Title: Tc00.1047053508503.20 (Cytochrome c oxidase subunit V, putative) in Trypanosoma cruzi

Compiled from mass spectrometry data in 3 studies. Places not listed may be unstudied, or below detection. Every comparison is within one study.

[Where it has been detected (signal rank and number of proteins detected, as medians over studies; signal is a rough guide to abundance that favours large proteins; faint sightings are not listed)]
  epimastigotes; #160 of 7500 (1 study)
  cultured cells; #110 of 1900 (1 study)
  cultured cells; #170 of 2600 (2 studies, 86 to 250)
  trypomastigotes; #230 of 3400 (1 study)
  cultured cells (Trypanosoma cruzi with Rattus norvegicus); #230 of 3100 (1 study)
  amastigotes; #420 of 4700 (1 study)

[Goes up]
  Trypanosoma cruzi Sylvio X10 metacyclic trypomastigotes purified from culture vs Trypanosoma cruzi Sylvio X10 epimastigotes from axenic culture; metacyclic trypomastigotes vs epimastigotes: 2.2× (n=4)

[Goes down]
  Trypanosoma cruzi CL Brener parasites; amastigote vs epimastigote stage: 3.4× (n=8)